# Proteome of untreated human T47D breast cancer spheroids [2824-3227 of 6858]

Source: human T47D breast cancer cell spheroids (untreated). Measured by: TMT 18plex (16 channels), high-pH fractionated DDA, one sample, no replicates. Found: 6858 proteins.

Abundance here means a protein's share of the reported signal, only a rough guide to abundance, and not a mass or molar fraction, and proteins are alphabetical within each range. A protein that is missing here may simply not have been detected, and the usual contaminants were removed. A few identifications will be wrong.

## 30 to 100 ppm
Gene	Name
AAR2	Protein AAR2 homolog
AASDHPPT	L-aminoadipate-semialdehyde dehydrogenase-phosphopantetheinyl transferase
AATF	Protein AATF
ABCA2	ATP-binding cassette sub-family A member 2
ABCB6	ATP-binding cassette sub-family B member 6
ABI2	Abl interactor 2
ABR	Active breakpoint cluster region-related protein
ACBD5	Acyl-CoA-binding domain-containing protein 5
ACP2	Lysosomal acid phosphatase
ACSL5	Long-chain-fatty-acid--CoA ligase 5
ACTR10	Actin-related protein 10
ADD1	Alpha-adducin
ADI1	Acireductone dioxygenase
ALG2	Alpha-1,3/1,6-mannosyltransferase ALG2
ANK3	Ankyrin-3
ANKMY2	Ankyrin repeat and MYND domain-containing protein 2
ANKRD17	Ankyrin repeat domain-containing protein 17
ANP32E	Acidic leucine-rich nuclear phosphoprotein 32 family member E
APOBEC3B	DNA dC->dU-editing enzyme APOBEC-3B
APOL2	Apolipoprotein L2
ARF4	ADP-ribosylation factor 4
ARFGEF3	Brefeldin A-inhibited guanine nucleotide-exchange protein 3
ARHGEF12	Rho guanine nucleotide exchange factor 12
ARHGEF5	Rho guanine nucleotide exchange factor 5
ARHGEF7	Rho guanine nucleotide exchange factor 7
ARIH1	E3 ubiquitin-protein ligase ARIH1
ARMC1	Armadillo repeat-containing protein 1
ATAD2	ATPase family AAA domain-containing protein 2
ATG16L1	Autophagy-related protein 16-1
ATG3	Ubiquitin-like-conjugating enzyme ATG3
ATG7	Ubiquitin-like modifier-activating enzyme ATG7
ATP2A3	Sarcoplasmic/endoplasmic reticulum calcium ATPase 3
ATP5MK	ATP synthase F(0) complex subunit k, mitochondrial
ATP6AP1	V-type proton ATPase subunit S1
ATP9A	Probable phospholipid-transporting ATPase IIA
ATRIP	ATR-interacting protein
BACC1	BPTF-associated chromatin complex component 1
BAZ1A	Bromodomain adjacent to zinc finger domain protein 1A
BCAS2	Pre-mRNA-splicing factor SPF27
BCL2L13	Bcl-2-like protein 13
BDH2	Dehydrogenase/reductase SDR family member 6
BLTP2	Bridge-like lipid transfer protein family member 2
BNIP3	BCL2/adenovirus E1B 19 kDa protein-interacting protein 3
BOD1L1	Biorientation of chromosomes in cell division protein 1-like 1
BRIX1	Ribosome biogenesis protein BRX1 homolog
BUD13	BUD13 homolog
BUD31	Protein BUD31 homolog
BYSL	Bystin
C1QBP	Complement component 1 Q subcomponent-binding protein, mitochondrial
C9orf78	Splicing factor C9orf78
CARS2	Probable cysteine--tRNA ligase, mitochondrial
CASKIN2	Caskin-2
CASP3	Caspase-3
CASP7	Caspase-7
CBFB	Core-binding factor subunit beta
CBS	Cystathionine beta-synthase
CCDC12	Coiled-coil domain-containing protein 12
CCNK	Cyclin-K
CCZ1B	Vacuolar fusion protein CCZ1 homolog B
CD276	CD276 antigen
CDC123	Translation initiation factor eIF2 assembly protein
CDC16	Cell division cycle protein 16 homolog
CDC40	Pre-mRNA-processing factor 17
CDK12	Cyclin-dependent kinase 12
CDK16	Cyclin-dependent kinase 16
CDK5RAP2	CDK5 regulatory subunit-associated protein 2
CDK9	Cyclin-dependent kinase 9
CDKN2AIP	CDKN2A-interacting protein
CELSR2	Cadherin EGF LAG seven-pass G-type receptor 2
CETN3	Centrin-3
CHD8	Chromodomain-helicase-DNA-binding protein 8
CHID1	Chitinase domain-containing protein 1
CHMP6	Charged multivesicular body protein 6
CHUK	Inhibitor of nuclear factor kappa-B kinase subunit alpha
CIAO3	Cytosolic iron-sulfur assembly component 3
CKAP2	Cytoskeleton-associated protein 2
CLCC1	Chloride channel CLIC-like protein 1
CLN5	Bis(monoacylglycero)phosphate synthase CLN5
CLPP	ATP-dependent Clp protease proteolytic subunit, mitochondrial
CLPTM1L	Lipid scramblase CLPTM1L
CNNM3	Metal transporter CNNM3
COMMD4	COMM domain-containing protein 4
COPS7A	COP9 signalosome complex subunit 7a
CPPED1	Serine/threonine-protein phosphatase CPPED1
CPQ	Carboxypeptidase Q
CREBBP	CREB-binding protein
CRYZL1	Quinone oxidoreductase-like protein 1
CSNK1G1	Casein kinase I isoform gamma-1
CSNK2B	Casein kinase II subunit beta
CSTB	Cystatin-B
CTSC	Dipeptidyl peptidase 1
CWF19L1	CWF19-like protein 1
CYB5B	Cytochrome b5 type B
CYBC1	Cytochrome b-245 chaperone 1
CYP51A1	Lanosterol 14-alpha demethylase
DCAF1	DDB1- and CUL4-associated factor 1
DCUN1D5	DCN1-like protein 5
DDI2	Protein DDI1 homolog 2
DDX52	Probable ATP-dependent RNA helicase DDX52
DENND4C	DENN domain-containing protein 4C
DFFA	DNA fragmentation factor subunit alpha
DHRS7	Dehydrogenase/reductase SDR family member 7
DNAJA3	DnaJ homolog subfamily A member 3, mitochondrial
DNAJA4	DnaJ homolog subfamily A member 4
DNAJB6	DnaJ homolog subfamily B member 6
DNTTIP2	Deoxynucleotidyltransferase terminal-interacting protein 2
DUSP12	Dual specificity protein phosphatase 12
DUSP23	Dual specificity protein phosphatase 23
DVL2	Segment polarity protein dishevelled homolog DVL-2
ECT2	Protein ECT2
EEF1AKMT4	EEF1A lysine methyltransferase 4
EEF2K	Eukaryotic elongation factor 2 kinase
EHBP1L1	EH domain-binding protein 1-like protein 1
EIF4E2	Eukaryotic translation initiation factor 4E type 2
EIF4ENIF1	Eukaryotic translation initiation factor 4E transporter
ENO2	Gamma-enolase
ENPP4	Bis(5'-adenosyl)-triphosphatase ENPP4
ESRP1	Epithelial splicing regulatory protein 1
EXOSC2	Exosome complex component RRP4
EXOSC3	Exosome complex component RRP40
EXOSC4	Exosome complex component RRP41
EXOSC7	Exosome complex component RRP42
FAM3C	Protein FAM3C
FANCI	Fanconi anemia group I protein
FASTKD5	FAST kinase domain-containing protein 5, mitochondrial
FMR1	Fragile X messenger ribonucleoprotein 1
FNTB	Protein farnesyltransferase subunit beta
FOLR1	Folate receptor alpha
FUNDC2	FUN14 domain-containing protein 2
GALNT3	Polypeptide N-acetylgalactosaminyltransferase 3
GCC1	GRIP and coiled-coil domain-containing protein 1
GCDH	Glutaryl-CoA dehydrogenase, mitochondrial
GCLM	Glutamate--cysteine ligase regulatory subunit
GDAP1	Ganglioside-induced differentiation-associated protein 1
GGCX	Vitamin K-dependent gamma-carboxylase
GID8	Glucose-induced degradation protein 8 homolog
GJA1	Gap junction alpha-1 protein
GLDC	Glycine dehydrogenase (decarboxylating), mitochondrial
GLS	Glutaminase kidney isoform, mitochondrial
GLTP	Glycolipid transfer protein
GLYR1	Cytokine-like nuclear factor N-PAC
GNA11	Guanine nucleotide-binding protein subunit alpha-11
GNE	Bifunctional UDP-N-acetylglucosamine 2-epimerase/N-acetylmannosamine kinase
GNG5	Guanine nucleotide-binding protein G(I)/G(S)/G(O) subunit gamma-5
GOLM2	Protein GOLM2
GPT2	Alanine aminotransferase 2
GRK2	Beta-adrenergic receptor kinase 1
GRWD1	Glutamate-rich WD repeat-containing protein 1
GSK3B	Glycogen synthase kinase-3 beta
GTF3C2	General transcription factor 3C polypeptide 2
GTF3C5	General transcription factor 3C polypeptide 5
H2AZ2	Histone H2A.V
H6PD	GDH/6PGL endoplasmic bifunctional protein
HAX1	HCLS1-associated protein X-1
HELZ2	3'-5' exoribonuclease HELZ2
HMGN2	Non-histone chromosomal protein HMG-17
HMMR	Hyaluronan mediated motility receptor
HNRNPH2	Heterogeneous nuclear ribonucleoprotein H2
HSD17B8	(3R)-3-hydroxyacyl-CoA dehydrogenase
IFT27	Intraflagellar transport protein 27 homolog
IGF1R	Insulin-like growth factor 1 receptor
IRF2BP2	Interferon regulatory factor 2-binding protein 2
ITPA	Inosine triphosphate pyrophosphatase
ITPK1	Inositol-tetrakisphosphate 1-kinase
JMJD6	Bifunctional arginine demethylase and lysyl-hydroxylase JMJD6
KCMF1	E3 ubiquitin-protein ligase KCMF1
KDM5C	Lysine-specific demethylase 5C
KIF13A	Kinesin-like protein KIF13A
KIF2C	Kinesin-like protein KIF2C
KPNA1	Importin subunit alpha-5
KPNA3	Importin subunit alpha-4
LDAF1	Lipid droplet assembly factor 1
LIN7C	Protein lin-7 homolog C
LIPA	Lysosomal acid lipase/cholesteryl ester hydrolase
LMAN2L	VIP36-like protein
LMCD1	LIM and cysteine-rich domains protein 1
LMF2	Lipase maturation factor 2
LPP	Lipoma-preferred partner
LSM3	U6 snRNA-associated Sm-like protein LSm3
LYPLA2	Acyl-protein thioesterase 2
M6PR	Cation-dependent mannose-6-phosphate receptor
MADD	MAP kinase-activating death domain protein
MAN1A2	Mannosyl-oligosaccharide 1,2-alpha-mannosidase IB
MANBA	Beta-mannosidase
MAP2K4	Dual specificity mitogen-activated protein kinase kinase 4
MAP4K4	Mitogen-activated protein kinase kinase kinase kinase 4
MAPK13	Mitogen-activated protein kinase 13
MBOAT7	Membrane-bound acylglycerophosphatidylinositol O-acyltransferase MBOAT7
MECP2	Methyl-CpG-binding protein 2
MFAP3	Microfibril-associated glycoprotein 3
MGAT2	Alpha-1,6-mannosyl-glycoprotein 2-beta-N-acetylglucosaminyltransferase
MICOS13	MICOS complex subunit MIC13
MIF4GD	MIF4G domain-containing protein
MLYCD	Malonyl-CoA decarboxylase, mitochondrial
MMGT1	ER membrane protein complex subunit 5
MMTAG2	Multiple myeloma tumor-associated protein 2
MORC2	ATPase MORC2
MORF4L1	Mortality factor 4-like protein 1
MPRIP	Myosin phosphatase Rho-interacting protein
MPST	3-mercaptopyruvate sulfurtransferase
MRFAP1	MORF4 family-associated protein 1
MRPL16	Large ribosomal subunit protein uL16m
MRPL22	Large ribosomal subunit protein uL22m
MRPL27	Large ribosomal subunit protein bL27m
MRPL43	Large ribosomal subunit protein mL43
MRPL46	Large ribosomal subunit protein mL46
MRPL53	Large ribosomal subunit protein mL53
MRPL58	Large ribosomal subunit protein mL62
MRPS10	Small ribosomal subunit protein uS10m
MRPS16	Small ribosomal subunit protein bS16m
MRPS2	Small ribosomal subunit protein uS2m
MRPS33	Small ribosomal subunit protein mS33
MSH3	DNA mismatch repair protein Msh3
MTHFD1L	Monofunctional C1-tetrahydrofolate synthase, mitochondrial
MTIF2	Translation initiation factor IF-2, mitochondrial
MTX2	Metaxin-2
MYD88	Myeloid differentiation primary response protein MyD88
NACC1	Nucleus accumbens-associated protein 1
NBEAL2	Neurobeachin-like protein 2
NCBP3	Nuclear cap-binding protein subunit 3
NCOR2	Nuclear receptor corepressor 2
NDC1	Nucleoporin NDC1
NDC80	Kinetochore protein NDC80 homolog
NDE1	Nuclear distribution protein nudE homolog 1
NDRG2	Protein NDRG2
NDUFA7	NADH dehydrogenase [ubiquinone] 1 alpha subcomplex subunit 7
NDUFC2	NADH dehydrogenase [ubiquinone] 1 subunit C2
NDUFS5	NADH dehydrogenase [ubiquinone] iron-sulfur protein 5
NF1	Neurofibromin
NFIC	Nuclear factor 1 C-type
NMI	N-myc-interactor
NOL6	Nucleolar protein 6
NOTCH2	Neurogenic locus notch homolog protein 2
NOVA2	RNA-binding protein Nova-2
NPM3	Nucleoplasmin-3
NPTN	Neuroplastin
NRAS	GTPase NRas
NRP1	Neuropilin-1
NT5C	5'(3')-deoxyribonucleotidase, cytosolic type
NT5E	5'-nucleotidase
NUDT9	ADP-ribose pyrophosphatase, mitochondrial
NUP54	Nucleoporin p54
NUP58	Nucleoporin p58/p45
NUSAP1	Nucleolar and spindle-associated protein 1
OCLN	Occludin
OSBPL3	Oxysterol-binding protein-related protein 3
OSTF1	Osteoclast-stimulating factor 1
PALS1	Protein PALS1
PAXBP1	PAX3- and PAX7-binding protein 1
PCID2	PCI domain-containing protein 2
PDCD6	Programmed cell death protein 6
PDCL	Phosducin-like protein
PFKFB3	6-phosphofructo-2-kinase/fructose-2,6-bisphosphatase 3
PGRMC2	Membrane-associated progesterone receptor component 2
PHF14	PHD finger protein 14
PIK3C2A	Phosphatidylinositol 4-phosphate 3-kinase C2 domain-containing subunit alpha
PIN4	Peptidyl-prolyl cis-trans isomerase NIMA-interacting 4
PKP2	Plakophilin-2
PLEKHA5	Pleckstrin homology domain-containing family A member 5
PNPLA6	Patatin-like phospholipase domain-containing protein 6
POFUT2	GDP-fucose protein O-fucosyltransferase 2
POGZ	Pogo transposable element with ZNF domain
POLA2	DNA polymerase alpha subunit B
POLR1A	DNA-directed RNA polymerase I subunit RPA1
POLR1B	DNA-directed RNA polymerase I subunit RPA2
POLR2G	DNA-directed RNA polymerase II subunit RPB7
POLR3A	DNA-directed RNA polymerase III subunit RPC1
POM121C	Nuclear envelope pore membrane protein POM 121C
PPAN	Suppressor of SWI4 1 homolog
PPIE	Peptidyl-prolyl cis-trans isomerase E
PPM1H	Protein phosphatase 1H
PPP1CB	Serine/threonine-protein phosphatase PP1-beta catalytic subunit
PRC1	Protein regulator of cytokinesis 1
PRCP	Lysosomal Pro-X carboxypeptidase
PRDX4	Peroxiredoxin-4
PREX1	Phosphatidylinositol 3,4,5-trisphosphate-dependent Rac exchanger 1 protein
PRMT3	Protein arginine N-methyltransferase 3
PSMB8	Proteasome subunit beta type-8
PTPN2	Tyrosine-protein phosphatase non-receptor type 2
PUS7	Pseudouridylate synthase 7 homolog
QNG1	Queuosine 5'-phosphate N-glycosylase/hydrolase
RAB11FIP5	Rab11 family-interacting protein 5
RAB27A	Ras-related protein Rab-27A
RAB9A	Ras-related protein Rab-9A
RABAC1	Prenylated Rab acceptor protein 1
RABIF	Guanine nucleotide exchange factor MSS4
RAMAC	RNA guanine-N7 methyltransferase activating subunit
RANBP9	Ran-binding protein 9
RBBP4	Histone-binding protein RBBP4
RBBP6	E3 ubiquitin-protein ligase RBBP6
RBBP9	Serine hydrolase RBBP9
RBM28	RNA-binding protein 28
RCC1	Regulator of chromosome condensation
REEP6	Receptor expression-enhancing protein 6
RER1	Protein RER1
REXO4	RNA exonuclease 4
RGS10	Regulator of G-protein signaling 10
RPLP1	Large ribosomal subunit protein P1
RPS6KA1	Ribosomal protein S6 kinase alpha-1
RPTOR	Regulatory-associated protein of mTOR
RRAGC	Ras-related GTP-binding protein C
RRM2B	Ribonucleoside-diphosphate reductase subunit M2 B
RSRC2	Arginine/serine-rich coiled-coil protein 2
RTKN	Rhotekin
RTN4	Reticulon-4
SCAF11	Protein SCAF11
SCAMP4	Secretory carrier-associated membrane protein 4
SCO2	Protein SCO2 homolog, mitochondrial
SEPTIN5	Septin-5
SEZ6L2	Seizure 6-like protein 2
SF3A2	Splicing factor 3A subunit 2
SGSH	N-sulphoglucosamine sulphohydrolase
SGSM3	Small G protein signaling modulator 3
SHC1	SHC-transforming protein 1
SHCBP1	SHC SH2 domain-binding protein 1
SIAE	Sialate O-acetylesterase
SIGMAR1	Sigma non-opioid intracellular receptor 1
SKIC8	Superkiller complex protein 8
SLC1A4	Neutral amino acid transporter A
SLC7A5	Large neutral amino acids transporter small subunit 1
SMPD4	Sphingomyelin phosphodiesterase 4
SMPDL3B	Acid sphingomyelinase-like phosphodiesterase 3b
SNF8	Vacuolar-sorting protein SNF8
SNX12	Sorting nexin-12
SNX17	Sorting nexin-17
SPINT2	Kunitz-type protease inhibitor 2
SPPL2A	Signal peptide peptidase-like 2A
SPRYD7	SPRY domain-containing protein 7
SQLE	Squalene monooxygenase
SRPK2	SRSF protein kinase 2
ST14	Suppressor of tumorigenicity 14 protein
STAG1	Cohesin subunit SA-1
STIM1	Stromal interaction molecule 1
STK11IP	Serine/threonine-protein kinase 11-interacting protein
STK3	Serine/threonine-protein kinase 3
STRIP1	Striatin-interacting protein 1
STX6	Syntaxin-6
STXBP1	Syntaxin-binding protein 1
SULT2B1	Sulfotransferase 2B1
SUOX	Sulfite oxidase, mitochondrial
SYNJ2	Synaptojanin-2
SYNRG	Synergin gamma
SYTL1	Synaptotagmin-like protein 1
TBC1D10B	TBC1 domain family member 10B
TBC1D13	TBC1 domain family member 13
TBC1D5	TBC1 domain family member 5
TC2N	Tandem C2 domains nuclear protein
TCEAL3	Transcription elongation factor A protein-like 3
TCIRG1	V-type proton ATPase 116 kDa subunit a 3
TDRKH	Tudor and KH domain-containing protein
TERF2	Telomeric repeat-binding factor 2
TFB2M	Dimethyladenosine transferase 2, mitochondrial
TFE3	Transcription factor E3
THEM6	Protein THEM6
THOC3	THO complex subunit 3
THOC7	THO complex subunit 7
TIMM23	Mitochondrial import inner membrane translocase subunit Tim23
TK1	Thymidine kinase, cytosolic
TM9SF1	Transmembrane 9 superfamily member 1
TMA16	Translation machinery-associated protein 16
TMEM179B	Transmembrane protein 179B
TMEM230	Transmembrane protein 230
TMEM41A	Transmembrane protein 41A
TMEM87B	Transmembrane protein 87B
TNPO2	Transportin-2
TNPO3	Transportin-3
TP53I11	Tumor protein p53-inducible protein 11
TPBG	Trophoblast glycoprotein
TRADD	Tumor necrosis factor receptor type 1-associated DEATH domain protein
TRAPPC13	Trafficking protein particle complex subunit 13
TRAPPC5	Trafficking protein particle complex subunit 5
TRIM33	E3 ubiquitin-protein ligase TRIM33
TRMT112	Multifunctional methyltransferase subunit TRM112-like protein
TSC2	Tuberin
TTC39B	Tetratricopeptide repeat protein 39B
TTC4	Tetratricopeptide repeat protein 4
TUBGCP3	Gamma-tubulin complex component 3
UBA5	Ubiquitin-like modifier-activating enzyme 5
UBAC1	Ubiquitin-associated domain-containing protein 1
UBE2H	Ubiquitin-conjugating enzyme E2 H
UBR1	E3 ubiquitin-protein ligase UBR1
UBR2	E3 ubiquitin-protein ligase UBR2
UBXN7	UBX domain-containing protein 7
UNG	Uracil-DNA glycosylase
UQCC2	Ubiquinol-cytochrome c reductase complex assembly factor 2
USP13	Ubiquitin carboxyl-terminal hydrolase 13
UTP14A	U3 small nucleolar RNA-associated protein 14 homolog A
UTP6	U3 small nucleolar RNA-associated protein 6 homolog
VAMP3	Vesicle-associated membrane protein 3
VIRMA	Protein virilizer homolog
VPS8	Vacuolar protein sorting-associated protein 8 homolog
VTI1B	Vesicle transport through interaction with t-SNAREs homolog 1B
WASF2	Actin-binding protein WASF2
WDR33	pre-mRNA 3' end processing protein WDR33
WDR48	WD repeat-containing protein 48
WDR75	WD repeat-containing protein 75
WIZ	Protein Wiz
XPO4	Exportin-4
YBX2	Y-box-binding protein 2
YTHDC2	3'-5' RNA helicase YTHDC2
YY1	Transcriptional repressor protein YY1
ZCCHC8	Zinc finger CCHC domain-containing protein 8
ZNF326	DBIRD complex subunit ZNF326
ZYX	Zyxin